## Lipid species in human colorectal cancer cell lines

Colorectal cancer lines from the Cancer Cell Line Encyclopedia were cultured in vitro, washed in cold saline and extracted in isopropanol. Lipids were measured by targeted reversed-phase LC-MS with positive ion detection on a triple quadrupole, covering phosphatidylcholines, lysophospholipids, sphingomyelins, di- and triacylglycerols and cholesteryl esters.

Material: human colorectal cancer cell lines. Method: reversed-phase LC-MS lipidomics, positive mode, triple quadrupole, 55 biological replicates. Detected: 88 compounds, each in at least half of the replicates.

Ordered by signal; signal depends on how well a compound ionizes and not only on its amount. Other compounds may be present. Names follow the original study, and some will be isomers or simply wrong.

| Rank | Metabolite | Found in |
| --- | --- | --- |
| 1 | PC 34:1 | 55/55 |
| 2 | PC 32:1 | 55/55 |
| 3 | PC 36:2 | 55/55 |
| 4 | PC 34:2 | 55/55 |
| 5 | SM 34:1;O2 | 55/55 |
| 6 | PC 36:1 | 55/55 |
| 7 | SM 40:1;O2 | 55/55 |
| 8 | PC 32:0 | 55/55 |
| 9 | SM with a 22:1 acyl chain | 55/55 |
| 10 | PC 36:3 | 55/55 |
| 11 | PC 36:4 | 55/55 |
| 12 | SM with a 24:1 acyl chain | 55/55 |
| 13 | TG 52:2 | 55/55 |
| 14 | SM 34:2;O2 | 55/55 |
| 15 | PC 32:2 | 55/55 |
| 16 | PC 38:4 | 55/55 |
| 17 | PC 38:5 | 55/55 |
| 18 | PC 38:6 | 55/55 |
| 19 | TG 54:3 | 55/55 |
| 20 | PC 38:2 | 55/55 |
| 21 | LPC 16:0 | 55/55 |
| 22 | TG 54:2 | 55/55 |
| 23 | TG 52:3 | 55/55 |
| 24 | TG 50:2 | 55/55 |
| 25 | TG 50:1 | 55/55 |
| 26 | SM with a 14:0 acyl chain | 55/55 |
| 27 | TG 52:1 | 53/55 |
| 28 | CE 18:1 | 55/55 |
| 29 | LPC 18:0 | 55/55 |
| 30 | LPC 20:3 | 53/55 |
| 31 | LPC 20:4 | 55/55 |
| 32 | CE 20:4 | 55/55 |
| 33 | SM with a 24:0 acyl chain | 41/55 |
| 34 | LPC 18:1 | 55/55 |
| 35 | TG 54:4 | 53/55 |
| 36 | TG 48:2 | 55/55 |
| 37 | TG 48:1 | 54/55 |
| 38 | CE 18:2 | 55/55 |
| 39 | TG 56:3 | 55/55 |
| 40 | TG 50:3 | 53/55 |
| 41 | TG 54:6 | 55/55 |
| 42 | PC 34:3 | 50/55 |
| 43 | TG 56:8 | 49/55 |
| 44 | LPE 18:0 | 53/55 |
| 45 | CE 22:6 | 48/55 |
| 46 | TG 56:6 | 45/55 |
| 47 | PC 34:4 | 47/55 |
| 48 | TG 52:4 | 53/55 |
| 49 | TG 54:7 | 48/55 |
| 50 | TG 54:5 | 48/55 |
| 51 | TG 56:7 | 48/55 |
| 52 | CE 16:1 | 54/55 |
| 53 | SM with a 18:1 acyl chain | 55/55 |
| 54 | TG 56:4 | 50/55 |
| 55 | DG 34:2 | 54/55 |
| 56 | TG 58:7 | 52/55 |
| 57 | TG 48:0 | 48/55 |
| 58 | TG 54:1 | 43/55 |
| 59 | TG 50:0 | 47/55 |
| 60 | TG 46:1 | 46/55 |
| 61 | TG 56:2 | 49/55 |
| 62 | TG 56:5 | 45/55 |
| 63 | DG 34:1 | 55/55 |
| 64 | DG 36:1 | 54/55 |
| 65 | CE 16:0 | 54/55 |
| 66 | PC 40:6 | 45/55 |
| 67 | TG 58:6 | 53/55 |
| 68 | LPE 22:6 | 54/55 |
| 69 | TG 58:8 | 44/55 |
| 70 | TG 52:5 | 42/55 |
| 71 | SM with a 18:0 acyl chain | 49/55 |
| 72 | CE 20:5 | 49/55 |
| 73 | TG 46:2 | 41/55 |
| 74 | LPE 18:1 | 54/55 |
| 75 | LPC 22:6 | 46/55 |
| 76 | TG 46:0 | 31/55 |
| 77 | CE 20:3 | 51/55 |
| 78 | DG 36:2 | 43/55 |
| 79 | LPE 20:4 | 47/55 |
| 80 | CE 18:0 | 46/55 |
| 81 | LPC 16:1 | 49/55 |
| 82 | TG 48:3 | 43/55 |
| 83 | CE 18:3 | 46/55 |
| 84 | LPE 16:0 | 52/55 |
| 85 | SM with a 18:2 acyl chain | 32/55 |
| 86 | CE 14:0 | 48/55 |
| 87 | LPC 14:0 | 34/55 |
| 88 | LPC 18:2 | 37/55 |

The list is led by PC 34:1, PC 32:1 and PC 36:2. The first two are saturated-plus-monounsaturated species typical of proliferating cells that synthesize fatty acids de novo. Sphingomyelins with 34:1 and 40:1 backbones are the next most intense class.